**Escherichia coli K-12 soluble high-molecular-weight proteome from size-exclusion fractions (1 to 458 of 1834)**

Escherichia coli K-12 (strain BW25113) was grown to high density in a bioreactor in LB medium with glucose, then lysed. The cleared lysate was separated by size-exclusion chromatography into 44 fractions covering roughly 3 MDa down to 150 kDa. Proteins from all fractions are combined here, so the list describes the soluble proteins that elute in the range of large complexes. These fractions were also the starting material for a proteome-wide crosslinking study of protein-protein interactions.

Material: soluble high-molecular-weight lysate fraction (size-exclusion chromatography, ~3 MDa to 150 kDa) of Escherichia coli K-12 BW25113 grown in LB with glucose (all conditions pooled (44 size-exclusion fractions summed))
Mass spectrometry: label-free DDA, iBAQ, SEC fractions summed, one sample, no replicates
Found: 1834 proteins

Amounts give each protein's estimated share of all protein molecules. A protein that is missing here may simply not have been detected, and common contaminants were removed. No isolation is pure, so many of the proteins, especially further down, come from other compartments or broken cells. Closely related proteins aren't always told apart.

rpmG (Large ribosomal subunit protein bL33)	2.8%
aceA (Isocitrate lyase)	2.2%
tnaA (Tryptophanase)	1.7%
rpsN (Small ribosomal subunit protein uS14)	1.7%
rpsQ (Small ribosomal subunit protein uS17)	1.7%
rpsU (Small ribosomal subunit protein bS21)	1.5%
pyrI (Aspartate carbamoyltransferase regulatory chain)	1.4%
rpsT (Small ribosomal subunit protein bS20)	1.4%
rpsG (Small ribosomal subunit protein uS7)	1.2%
hupA (DNA-binding protein HU-alpha)	1.2%
rpsF (Small ribosomal subunit protein bS6)	1.2%
rpsP (Small ribosomal subunit protein bS16)	1.2%
rpmC (Large ribosomal subunit protein uL29)	1.2%
hupB (DNA-binding protein HU-beta)	1.1%
rpsO (Small ribosomal subunit protein uS15)	1.1%
ihfB (Integration host factor subunit beta)	1.1%
rpsI (Small ribosomal subunit protein uS9)	1%
rpsR (Small ribosomal subunit protein bS18)	1%
rpsL (Small ribosomal subunit protein uS12)	1%
rplV (Large ribosomal subunit protein uL22)	1%
groEL (Chaperonin GroEL)	0.95%
rpsC (Small ribosomal subunit protein uS3)	0.95%
gadA (Glutamate decarboxylase alpha)	0.94%
pyrB (Aspartate carbamoyltransferase catalytic subunit)	0.88%
rpsD (Small ribosomal subunit protein uS4)	0.87%
rpsE (Small ribosomal subunit protein uS5)	0.86%
rplL (Large ribosomal subunit protein bL12)	0.85%
rplE (Large ribosomal subunit protein uL5)	0.84%
rpsA (Small ribosomal subunit protein bS1)	0.84%
lpdA (Dihydrolipoyl dehydrogenase)	0.83%
rplR (Large ribosomal subunit protein uL18)	0.83%
gltA (Citrate synthase)	0.8%
rpsM (Small ribosomal subunit protein uS13)	0.79%
rplB (Large ribosomal subunit protein uL2)	0.78%
rpsJ (Small ribosomal subunit protein uS10)	0.78%
rplM (Large ribosomal subunit protein uL13)	0.76%
rpmH (Large ribosomal subunit protein bL34)	0.75%
rpsB (Small ribosomal subunit protein uS2)	0.75%
rpsS (Small ribosomal subunit protein uS19)	0.73%
rplP (Large ribosomal subunit protein uL16)	0.71%
rplF (Large ribosomal subunit protein uL6)	0.71%
rpmD (Large ribosomal subunit protein uL30)	0.71%
ahpC (Alkyl hydroperoxide reductase C)	0.68%
rpsK (Small ribosomal subunit protein uS11)	0.66%
rplJ (Large ribosomal subunit protein uL10)	0.66%
rplX (Large ribosomal subunit protein uL24)	0.64%
rpoA (DNA-directed RNA polymerase subunit alpha)	0.63%
rpmF (Large ribosomal subunit protein bL32)	0.61%
aldA (Lactaldehyde dehydrogenase)	0.61%
rplD (Large ribosomal subunit protein uL4)	0.6%
rplC (Large ribosomal subunit protein uL3)	0.6%
aceE (Pyruvate dehydrogenase E1 component)	0.6%
pflB (Formate acetyltransferase 1)	0.6%
ihfA (Integration host factor subunit alpha)	0.59%
sra (Stationary-phase-induced ribosome-associated protein)	0.56%
bfr (Bacterioferritin)	0.55%
rpmA (Large ribosomal subunit protein bL27)	0.55%
rplQ (Large ribosomal subunit protein bL17)	0.54%
grpE (Protein GrpE)	0.53%
rplO (Large ribosomal subunit protein uL15)	0.52%
rpsH (Small ribosomal subunit protein uS8)	0.51%
rplY (Large ribosomal subunit protein bL25)	0.51%
rplI (Large ribosomal subunit protein bL9)	0.49%
rplU (Large ribosomal subunit protein bL21)	0.47%
rpmB (Large ribosomal subunit protein bL28)	0.47%
rplK (Large ribosomal subunit protein uL11)	0.46%
infC (Translation initiation factor IF-3)	0.45%
tufA (Elongation factor Tu 1)	0.45%
zapB (Cell division protein ZapB)	0.44%
rplS (Large ribosomal subunit protein bL19)	0.43%
rplT (Large ribosomal subunit protein bL20)	0.43%
groES (Co-chaperonin GroES)	0.42%
dnaK (Chaperone protein DnaK)	0.42%
rplN (Large ribosomal subunit protein uL14)	0.41%
sucB (Dihydrolipoyllysine-residue succinyltransferase component of 2-oxoglutarate dehydrogenase complex)	0.4%
sucC (Succinate--CoA ligase [ADP-forming] subunit beta)	0.4%
pykF (Pyruvate kinase I)	0.39%
aceF (Dihydrolipoyllysine-residue acetyltransferase component of pyruvate dehydrogenase complex)	0.39%
ribE (6,7-dimethyl-8-ribityllumazine synthase)	0.37%
rpmI (Large ribosomal subunit protein bL35)	0.37%
guaB (Inosine-5'-monophosphate dehydrogenase)	0.37%
fbaB (Fructose-bisphosphate aldolase class 1)	0.37%
katE (Catalase HPII)	0.37%
sucD (Succinate--CoA ligase [ADP-forming] subunit alpha)	0.36%
rplW (Large ribosomal subunit protein uL23)	0.35%
gapA (Glyceraldehyde-3-phosphate dehydrogenase A)	0.35%
rplA (Large ribosomal subunit protein uL1)	0.34%
glnA (Glutamine synthetase)	0.33%
prs (Ribose-phosphate pyrophosphokinase)	0.33%
yqjD (Uncharacterized protein YqjD)	0.33%
csrA (Carbon storage regulator)	0.33%
secB (Protein-export protein SecB)	0.32%
deoD (Purine nucleoside phosphorylase DeoD-type)	0.31%
rpoC (DNA-directed RNA polymerase subunit beta')	0.29%
rpoB (DNA-directed RNA polymerase subunit beta)	0.29%
ycaC (Probable hydrolase YcaC)	0.29%
skp (Chaperone protein Skp)	0.27%
rpmE (Large ribosomal subunit protein bL31)	0.26%
tpiA (Triosephosphate isomerase)	0.25%
clpP (ATP-dependent Clp protease proteolytic subunit)	0.25%
carA (Carbamoyl phosphate synthase small chain)	0.25%
arcA (Aerobic respiration control protein ArcA)	0.24%
aldB (Aldehyde dehydrogenase B)	0.24%
ftnA (Bacterial non-heme ferritin)	0.23%
pheS (Phenylalanine--tRNA ligase alpha subunit)	0.23%
codA (Cytosine deaminase)	0.22%
carB (Carbamoyl phosphate synthase large chain)	0.21%
tmaR (Pole-localizer protein TmaR)	0.21%
grcA (Autonomous glycyl radical cofactor)	0.21%
ybgI (GTP cyclohydrolase 1 type 2 homolog)	0.21%
adhE (Bifunctional aldehyde-alcohol dehydrogenase AdhE)	0.21%
udp (Uridine phosphorylase)	0.2%
fis (DNA-binding protein Fis)	0.2%
gatY (D-tagatose-1,6-bisphosphate aldolase subunit GatY)	0.2%
pheT (Phenylalanine--tRNA ligase beta subunit)	0.2%
gdhA (NADP-specific glutamate dehydrogenase)	0.19%
glyS (Glycine--tRNA ligase beta subunit)	0.19%
katG (Catalase-peroxidase)	0.18%
pykA (Pyruvate kinase II)	0.18%
hldD (ADP-L-glycero-D-manno-heptose-6-epimerase)	0.18%
lysS (Lysine--tRNA ligase)	0.18%
ppa (Inorganic pyrophosphatase)	0.18%
tig (Trigger factor)	0.17%
gabT (4-aminobutyrate aminotransferase GabT)	0.17%
rpoZ (DNA-directed RNA polymerase subunit omega)	0.17%
ppc (Phosphoenolpyruvate carboxylase)	0.17%
eno (Enolase)	0.16%
infA (Translation initiation factor IF-1)	0.16%
sucA (2-oxoglutarate dehydrogenase E1 component)	0.16%
pta (Phosphate acetyltransferase)	0.16%
pepD (Cytosol non-specific dipeptidase)	0.16%
guaA (GMP synthase [glutamine-hydrolyzing])	0.16%
serA (D-3-phosphoglycerate dehydrogenase)	0.16%
cysK (Cysteine synthase A)	0.16%
maeB (NADP-dependent malic enzyme)	0.16%
rho (Transcription termination factor Rho)	0.15%
prpD (2-methylcitrate dehydratase)	0.15%
atpD (ATP synthase subunit beta)	0.15%
ppsA (Phosphoenolpyruvate synthase)	0.15%
aspA (Aspartate ammonia-lyase)	0.15%
pepB (Peptidase B)	0.15%
thrS (Threonine--tRNA ligase)	0.15%
cysJ (Sulfite reductase [NADPH] flavoprotein alpha-component)	0.15%
lpp (Major outer membrane lipoprotein Lpp)	0.14%
elaB (Protein ElaB)	0.14%
pnp (Polyribonucleotide nucleotidyltransferase)	0.14%
iscS (Cysteine desulfurase IscS)	0.14%
nusA (Transcription termination/antitermination protein NusA)	0.14%
cysI (Sulfite reductase [NADPH] hemoprotein beta-component)	0.14%
tyrS (Tyrosine--tRNA ligase)	0.14%
guaC (GMP reductase)	0.14%
proC (Pyrroline-5-carboxylate reductase)	0.14%
ptsI (Phosphoenolpyruvate-protein phosphotransferase)	0.14%
gltB (Glutamate synthase [NADPH] large chain)	0.14%
oppA (Periplasmic oligopeptide-binding protein OppA)	0.13%
htpG (Chaperone protein HtpG)	0.13%
glyQ (Glycine--tRNA ligase alpha subunit)	0.13%
purB (Adenylosuccinate lyase)	0.13%
metK (S-adenosylmethionine synthase)	0.13%
infB (Translation initiation factor IF-2)	0.13%
gcvP (Glycine dehydrogenase (decarboxylating))	0.13%
alaS (Alanine--tRNA ligase)	0.13%
patD (Gamma-aminobutyraldehyde dehydrogenase)	0.13%
proS (Proline--tRNA ligase)	0.13%
glpK (Glycerol kinase)	0.13%
yggE (Uncharacterized protein YggE)	0.13%
tktA (Transketolase 1)	0.12%
clpB (Chaperone protein ClpB)	0.12%
acnB (Aconitate hydratase B)	0.12%
aspS (Aspartate--tRNA ligase)	0.12%
fusA (Elongation factor G)	0.12%
folE (GTP cyclohydrolase 1)	0.12%
serS (Serine--tRNA ligase)	0.12%
ileS (Isoleucine--tRNA ligase)	0.11%
atpA (ATP synthase subunit alpha)	0.11%
gltD (Glutamate synthase [NADPH] small chain)	0.11%
ftsZ (Cell division protein FtsZ)	0.11%
yaeH (UPF0325 protein YaeH)	0.11%
gabD (Succinate-semialdehyde dehydrogenase [NADP(+)] GabD)	0.11%
rpoD (RNA polymerase sigma factor RpoD)	0.11%
proQ (RNA chaperone ProQ)	0.11%
pepP (Xaa-Pro aminopeptidase)	0.11%
mdh (Malate dehydrogenase)	0.11%
gnd (6-phosphogluconate dehydrogenase, decarboxylating)	0.11%
hemB (Delta-aminolevulinic acid dehydratase)	0.11%
poxB (Pyruvate dehydrogenase [ubiquinone])	0.1%
maeA (NAD-dependent malic enzyme)	0.1%
rpe (Ribulose-phosphate 3-epimerase)	0.1%
lsrF (3-hydroxy-5-phosphonooxypentane-2,4-dione thiolase)	0.1%
metG (Methionine--tRNA ligase)	0.1%
lysU (Lysine--tRNA ligase, heat inducible)	0.1%
osmE (Osmotically-inducible putative lipoprotein OsmE)	0.1%
upp (Uracil phosphoribosyltransferase)	0.099%
nagB (Glucosamine-6-phosphate deaminase)	0.099%
purU (Formyltetrahydrofolate deformylase)	0.099%
pheA (Bifunctional chorismate mutase/prephenate dehydratase)	0.099%
zwf (Glucose-6-phosphate 1-dehydrogenase)	0.096%
ompA (Outer membrane protein A)	0.095%
valS (Valine--tRNA ligase)	0.094%
glmS (Glutamine--fructose-6-phosphate aminotransferase [isomerizing])	0.093%
panB (3-methyl-2-oxobutanoate hydroxymethyltransferase)	0.091%
cysD (Sulfate adenylyltransferase subunit 2)	0.091%
gyrA (DNA gyrase subunit A)	0.09%
accA (Acetyl-coenzyme A carboxylase carboxyl transferase subunit alpha)	0.089%
leuS (Leucine--tRNA ligase)	0.087%
tdh (L-threonine 3-dehydrogenase)	0.085%
pgk (Phosphoglycerate kinase)	0.084%
ybeZ (PhoH-like protein)	0.084%
ubiK (Ubiquinone biosynthesis accessory factor UbiK)	0.084%
hslV (ATP-dependent protease subunit HslV)	0.082%
pfkA (ATP-dependent 6-phosphofructokinase isozyme 1)	0.08%
prmB (Ribosomal protein uL3 glutamine methyltransferase)	0.079%
thrA (Bifunctional aspartokinase/homoserine dehydrogenase 1)	0.079%
ygaM (Uncharacterized protein YgaM)	0.078%
speA (Biosynthetic arginine decarboxylase)	0.078%
recA (Protein RecA)	0.078%
pdxJ (Pyridoxine 5'-phosphate synthase)	0.078%
icd (Isocitrate dehydrogenase [NADP])	0.078%
pyrG (CTP synthase)	0.077%
purH (Bifunctional purine biosynthesis protein PurH)	0.077%
gpmA (2,3-bisphosphoglycerate-dependent phosphoglycerate mutase)	0.076%
glmM (Phosphoglucosamine mutase)	0.073%
gpr (L-glyceraldehyde 3-phosphate reductase)	0.073%
atpC (ATP synthase epsilon chain)	0.073%
glsA1 (Glutaminase 1)	0.073%
yfbU (UPF0304 protein YfbU)	0.073%
lon (Lon protease)	0.072%
cysN (Sulfate adenylyltransferase subunit 1)	0.072%
menB (1,4-dihydroxy-2-naphthoyl-CoA synthase)	0.071%
uspA (Universal stress protein A)	0.07%
rraA (Regulator of ribonuclease activity A)	0.069%
pepT (Peptidase T)	0.069%
betB (Betaine aldehyde dehydrogenase)	0.068%
speB (Agmatinase)	0.068%
ftsE (Cell division ATP-binding protein FtsE)	0.066%
mdoG (Glucans biosynthesis protein G)	0.066%
amn (AMP nucleosidase)	0.065%
proX (Glycine betaine/proline betaine-binding periplasmic protein)	0.064%
dksA (RNA polymerase-binding transcription factor DksA)	0.064%
ahpF (Alkyl hydroperoxide reductase subunit F)	0.063%
cysB (HTH-type transcriptional regulator CysB)	0.062%
prpC (2-methylcitrate synthase)	0.062%
accD (Acetyl-coenzyme A carboxylase carboxyl transferase subunit beta)	0.061%
ldhA (D-lactate dehydrogenase)	0.061%
rbfA (30S ribosome-binding factor)	0.06%
trpB (Tryptophan synthase beta chain)	0.06%
crp (DNA-binding transcriptional dual regulator CRP)	0.059%
clpX (ATP-dependent Clp protease ATP-binding subunit ClpX)	0.057%
hslU (ATP-dependent protease ATPase subunit HslU)	0.056%
gadB (Glutamate decarboxylase beta)	0.054%
rsfS (Ribosomal silencing factor RsfS)	0.054%
yicC (Endoribonuclease YicC)	0.053%
argG (Argininosuccinate synthase)	0.053%
oppF (Oligopeptide transport ATP-binding protein OppF)	0.053%
nrdB (Ribonucleoside-diphosphate reductase 1 subunit beta)	0.053%
hns (DNA-binding protein H-NS)	0.053%
garR (2-hydroxy-3-oxopropionate reductase)	0.053%
aceB (Malate synthase A)	0.052%
mreB (Cell shape-determining protein MreB)	0.051%
fliC (Flagellin)	0.05%
fadB (Fatty acid oxidation complex subunit alpha)	0.05%
pepN (Aminopeptidase N)	0.05%
ubiE (Ubiquinone/menaquinone biosynthesis C-methyltransferase UbiE)	0.049%
fadA (3-ketoacyl-CoA thiolase FadA)	0.049%
smpB (SsrA-binding protein)	0.049%
gyrB (DNA gyrase subunit B)	0.048%
glaH (Glutarate 2-hydroxylase)	0.047%
ssb (Single-stranded DNA-binding protein)	0.047%
dps (DNA protection during starvation protein)	0.046%
sdhA (Succinate dehydrogenase flavoprotein subunit)	0.045%
stpA (DNA-binding protein StpA)	0.045%
rsuA (Ribosomal small subunit pseudouridine synthase A)	0.045%
dcyD (D-cysteine desulfhydrase)	0.045%
glmU (Bifunctional protein GlmU)	0.045%
suhB (Nus factor SuhB)	0.045%
yfiF (Uncharacterized tRNA/rRNA methyltransferase YfiF)	0.045%
ybgS (Uncharacterized protein YbgS)	0.044%
trpA (Tryptophan synthase alpha chain)	0.043%
nagA (N-acetylglucosamine-6-phosphate deacetylase)	0.043%
fumC (Fumarate hydratase class II)	0.042%
polA (DNA polymerase I)	0.042%
glyA (Serine hydroxymethyltransferase)	0.042%
panC (Pantothenate synthetase)	0.042%
gldA (Glycerol dehydrogenase)	0.041%
atpF (ATP synthase subunit b)	0.041%
metJ (Met repressor)	0.041%
tsf (Elongation factor Ts)	0.04%
wrbA (NAD(P)H dehydrogenase (quinone))	0.04%
ndk (Nucleoside diphosphate kinase)	0.04%
ivy (Inhibitor of vertebrate lysozyme)	0.039%
purE (N5-carboxyaminoimidazole ribonucleotide mutase)	0.039%
rne (Ribonuclease E)	0.039%
pyrH (Uridylate kinase)	0.039%
dnaN (Beta sliding clamp)	0.038%
ppnN (Pyrimidine/purine nucleotide 5'-monophosphate nucleosidase)	0.037%
uxaC (Uronate isomerase)	0.037%
tktB (Transketolase 2)	0.037%
purL (Phosphoribosylformylglycinamidine synthase)	0.037%
ilvE (Branched-chain-amino-acid aminotransferase)	0.037%
degP (Periplasmic serine endoprotease DegP)	0.037%
oppD (Oligopeptide transport ATP-binding protein OppD)	0.037%
talB (Transaldolase B)	0.037%
oxyR (DNA-binding transcriptional dual regulator OxyR)	0.036%
atpG (ATP synthase gamma chain)	0.036%
ydiH (Uncharacterized protein YdiH)	0.036%
manX (PTS system mannose-specific EIIAB component)	0.036%
secA (Protein translocase subunit SecA)	0.036%
lrp (Leucine-responsive regulatory protein)	0.035%
glgC (Glucose-1-phosphate adenylyltransferase)	0.035%
lpxD (UDP-3-O-(3-hydroxymyristoyl)glucosamine N-acyltransferase)	0.035%
dapA (4-hydroxy-tetrahydrodipicolinate synthase)	0.035%
maoP (Macrodomain Ori protein)	0.035%
moaB (Molybdenum cofactor biosynthesis protein B)	0.034%
atpH (ATP synthase subunit delta)	0.034%
speD (S-adenosylmethionine decarboxylase proenzyme)	0.034%
proA (Gamma-glutamyl phosphate reductase)	0.034%
fabZ (3-hydroxyacyl-[acyl-carrier-protein] dehydratase FabZ)	0.033%
rihA (Pyrimidine-specific ribonucleoside hydrolase RihA)	0.033%
thiI (tRNA sulfurtransferase)	0.033%
pspA (Phage shock protein A)	0.033%
elaA (Protein ElaA)	0.032%
purF (Amidophosphoribosyltransferase)	0.032%
engB (Probable GTP-binding protein EngB)	0.032%
ydfG (NADP-dependent 3-hydroxy acid dehydrogenase YdfG)	0.032%
malP (Maltodextrin phosphorylase)	0.032%
fur (Ferric uptake regulation protein)	0.032%
ffh (Signal recognition particle protein)	0.032%
nusG (Transcription termination/antitermination protein NusG)	0.032%
cysE (Serine acetyltransferase)	0.032%
rluD (Ribosomal large subunit pseudouridine synthase D)	0.032%
mukB (Chromosome partition protein MukB)	0.031%
luxS (S-ribosylhomocysteine lyase)	0.031%
fbaA (Fructose-bisphosphate aldolase class 2)	0.031%
fumA (Fumarate hydratase class I, aerobic)	0.031%
fabB (3-oxoacyl-[acyl-carrier-protein] synthase 1)	0.031%
ftsY (Signal recognition particle receptor FtsY)	0.031%
hisG (ATP phosphoribosyltransferase)	0.03%
gcvH (Glycine cleavage system H protein)	0.03%
yfcZ (UPF0381 protein YfcZ)	0.03%
sdhB (Succinate dehydrogenase iron-sulfur subunit)	0.03%
ushA (Protein UshA)	0.03%
iscU (Iron-sulfur cluster assembly scaffold protein IscU)	0.029%
dhaM (PEP-dependent dihydroxyacetone kinase, phosphoryl donor subunit DhaM)	0.029%
gatZ (D-tagatose-1,6-bisphosphate aldolase subunit GatZ)	0.029%
fabI (Enoyl-[acyl-carrier-protein] reductase [NADH] FabI)	0.029%
galU (UTP--glucose-1-phosphate uridylyltransferase)	0.029%
pgm (Phosphoglucomutase)	0.029%
lpxA (Acyl-[acyl-carrier-protein]--UDP-N-acetylglucosamine O-acyltransferase)	0.029%
aroC (Chorismate synthase)	0.028%
slyD (FKBP-type peptidyl-prolyl cis-trans isomerase SlyD)	0.028%
yhbS (Uncharacterized N-acetyltransferase YhbS)	0.028%
nrdA (Ribonucleoside-diphosphate reductase 1 subunit alpha)	0.028%
ahr (Aldehyde reductase Ahr)	0.028%
hldE (Bifunctional protein HldE)	0.028%
coaBC (Coenzyme A biosynthesis bifunctional protein CoaBC)	0.028%
acs (Acetyl-coenzyme A synthetase)	0.028%
ybaY (Uncharacterized lipoprotein YbaY)	0.028%
trpE (Anthranilate synthase component 1)	0.028%
sthA (Soluble pyridine nucleotide transhydrogenase)	0.028%
asnS (Asparagine--tRNA ligase)	0.028%
hisB (Histidine biosynthesis bifunctional protein HisB)	0.027%
aroG (Phospho-2-dehydro-3-deoxyheptonate aldolase, Phe-sensitive)	0.027%
deaD (ATP-dependent RNA helicase DeaD)	0.027%
ompC (Outer membrane porin C)	0.027%
rapA (RNA polymerase-associated protein RapA)	0.027%
rnr (Ribonuclease R)	0.027%
ilvC (Ketol-acid reductoisomerase (NADP(+)))	0.026%
yhbY (RNA-binding protein YhbY)	0.026%
trmB (tRNA (guanine-N(7)-)-methyltransferase)	0.026%
gshB (Glutathione synthetase)	0.026%
prpB (2-methylisocitrate lyase)	0.026%
accB (Biotin carboxyl carrier protein of acetyl-CoA carboxylase)	0.025%
allR (HTH-type transcriptional repressor AllR)	0.025%
hchA (Protein/nucleic acid deglycase 1)	0.025%
rhlB (ATP-dependent RNA helicase RhlB)	0.025%
topA (DNA topoisomerase 1)	0.024%
xseB (Exodeoxyribonuclease 7 small subunit)	0.024%
dcd (dCTP deaminase)	0.024%
rsmA (Ribosomal RNA small subunit methyltransferase A)	0.024%
nhaR (Transcriptional activator protein NhaR)	0.024%
glgP (Glycogen phosphorylase)	0.024%
nudK (GDP-mannose pyrophosphatase)	0.023%
accC (Biotin carboxylase)	0.023%
ydbK (Probable pyruvate-flavodoxin oxidoreductase)	0.023%
hemL (Glutamate-1-semialdehyde 2,1-aminomutase)	0.023%
tpx (Thiol peroxidase)	0.023%
gatD (Galactitol 1-phosphate 5-dehydrogenase)	0.023%
proB (Glutamate 5-kinase)	0.023%
pssA (CDP-diacylglycerol--serine O-phosphatidyltransferase PssA)	0.023%
uvrA (UvrABC system protein A)	0.023%
puuE (4-aminobutyrate aminotransferase PuuE)	0.022%
yihL (Uncharacterized HTH-type transcriptional regulator YihL)	0.022%
dapB (4-hydroxy-tetrahydrodipicolinate reductase)	0.022%
trpGD (Bifunctional protein TrpGD)	0.022%
fabG (3-oxoacyl-[acyl-carrier-protein] reductase FabG)	0.022%
dapD (2,3,4,5-tetrahydropyridine-2,6-dicarboxylate N-succinyltransferase)	0.022%
roxA (Ribosomal protein uL16 3-hydroxylase)	0.022%
cheZ (Protein phosphatase CheZ)	0.021%
yejK (Nucleoid-associated protein YejK)	0.021%
srmB (ATP-dependent RNA helicase SrmB)	0.021%
ettA (Energy-dependent translational throttle protein EttA)	0.02%
corC (Magnesium and cobalt efflux protein CorC)	0.02%
fnr (Fumarate and nitrate reduction regulatory protein)	0.02%
rsmC (Ribosomal RNA small subunit methyltransferase C)	0.02%
slyB (Outer membrane lipoprotein SlyB)	0.02%
pepA (Cytosol aminopeptidase)	0.02%
pckA (Phosphoenolpyruvate carboxykinase (ATP))	0.02%
rmf (Ribosome modulation factor)	0.02%
cydA (Cytochrome bd-I ubiquinol oxidase subunit 1)	0.02%
yacL (UPF0231 protein YacL)	0.02%
panD (Aspartate 1-decarboxylase)	0.02%
metQ (D-methionine-binding lipoprotein MetQ)	0.02%
nuoG (NADH-quinone oxidoreductase subunit G)	0.02%
nuoC (NADH-quinone oxidoreductase subunit C/D)	0.02%
mpl (UDP-N-acetylmuramate--L-alanyl-gamma-D-glutamyl-meso-2,6-diaminoheptandioate ligase)	0.019%
cyoA (Cytochrome bo(3) ubiquinol oxidase subunit 2)	0.019%
gcvT (Aminomethyltransferase)	0.019%
mukE (Chromosome partition protein MukE)	0.019%
ubiI (2-octaprenylphenol hydroxylase)	0.019%
degQ (Periplasmic pH-dependent serine endoprotease DegQ)	0.019%
ybiB (Uncharacterized protein YbiB)	0.019%
mnmG (tRNA uridine 5-carboxymethylaminomethyl modification enzyme MnmG)	0.019%
rcsB (Transcriptional regulatory protein RcsB)	0.019%
ltaE (Low specificity L-threonine aldolase)	0.019%
hemY (Protein HemY)	0.019%
dadA (D-amino acid dehydrogenase)	0.018%
minD (Septum site-determining protein MinD)	0.018%
mnmE (tRNA modification GTPase MnmE)	0.018%
pgi (Glucose-6-phosphate isomerase)	0.018%
fucI (L-fucose isomerase)	0.018%
yceH (UPF0502 protein YceH)	0.018%
ycbX (Uncharacterized protein YcbX)	0.018%
cysC (Adenylyl-sulfate kinase)	0.018%
tar (Methyl-accepting chemotaxis protein II)	0.018%
glnQ (Glutamine transport ATP-binding protein GlnQ)	0.018%
tgt (Queuine tRNA-ribosyltransferase)	0.018%
oppC (Oligopeptide transport system permease protein OppC)	0.017%
yajC (Sec translocon accessory complex subunit YajC)	0.017%
rng (Ribonuclease G)	0.017%
ubiG (Ubiquinone biosynthesis O-methyltransferase)	0.017%
proV (Glycine betaine/proline betaine transport system ATP-binding protein ProV)	0.017%
aroK (Shikimate kinase 1)	0.017%
uspG (Universal stress protein UP12)	0.017%
hflX (GTPase HflX)	0.017%
cpoB (Cell division coordinator CpoB)	0.017%
purA (Adenylosuccinate synthetase)	0.017%
sodB (Superoxide dismutase [Fe])	0.017%
hflC (Modulator of FtsH protease HflC)	0.017%
putA (Bifunctional protein PutA)	0.016%
rlmI (Ribosomal RNA large subunit methyltransferase I)	0.016%
yfaY (NMN amidohydrolase-like protein YfaY)	0.016%
yhgF (Protein YhgF)	0.016%
hscA (Chaperone protein HscA)	0.016%
yffS (Uncharacterized protein YffS)	0.016%
deoB (Phosphopentomutase)	0.016%
rsmH (Ribosomal RNA small subunit methyltransferase H)	0.016%
eda (KHG/KDPG aldolase)	0.016%
yncE (Uncharacterized protein YncE)	0.016%

Ribosomal proteins of both subunits dominate the top, as expected because ribosomes and their subunits elute in this large-complex range. Also prominent are both chains of aspartate carbamoyltransferase (PyrB and PyrI), the nucleoid proteins HU and IHF, GroEL, and abundant metabolic enzymes such as isocitrate lyase, tryptophanase and glutamate decarboxylase. Values are each protein's share of the summed molar signal across the fractions, not absolute amounts. Small monomeric and membrane proteins are depleted by this fractionation, so levels here do not represent the whole cell.